Trehalose-phosphatase (NCU05041), Neurospora crassa [Q7RX47]

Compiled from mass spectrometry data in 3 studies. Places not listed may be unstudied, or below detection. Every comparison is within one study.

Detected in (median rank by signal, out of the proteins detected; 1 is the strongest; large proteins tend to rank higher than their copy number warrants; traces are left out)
* conidia [#81 of 3600 (1 study)]
* mycelium [#110 of 3600 (1 study)]
* cultured cells [#320 of 3200 (2 studies, 190 to 440)]